# Vitis vinifera Uncharacterized protein (VIT_18s0001g01490)

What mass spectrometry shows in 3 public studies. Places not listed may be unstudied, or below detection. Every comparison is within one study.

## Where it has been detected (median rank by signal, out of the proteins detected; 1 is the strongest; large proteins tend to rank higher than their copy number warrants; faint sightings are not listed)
  leaf (Vitis vinifera with Grapevine red blotch virus) | #340 of 3000 (1 study)
  leaf | #360 of 2900 (1 study)
  berry skin (Vitis vinifera with Vitis berlandieri with Vitis riparia) | #230 of 1000 (1 study)
  leaf petiole (Vitis vinifera with Grapevine red blotch virus) | #510 of 4000 (1 study)
  berry skin | #260 of 1000 (1 study)
  berry skin (Vitis vinifera with Vitis labrusca) | #250 of 820 (1 study)
  leaf petiole | #650 of 3900 (1 study)
  young leaf (Vitis vinifera with Grapevine red blotch virus) | #580 of 2400 (1 study)
  berry mesocarp | #440 of 1400 (1 study)
  young leaf | #580 of 2400 (1 study)

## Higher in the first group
  veraison vs pre-veraison — berry mesocarp of Niagara Rosada grapevine — 1.5× (n=3)

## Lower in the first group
  post-veraison vs pre-veraison — berry mesocarp of Niagara Rosada grapevine — 2.5× (n=3)
  post-veraison vs veraison — berry mesocarp of Niagara Rosada grapevine — 3.8× (n=3)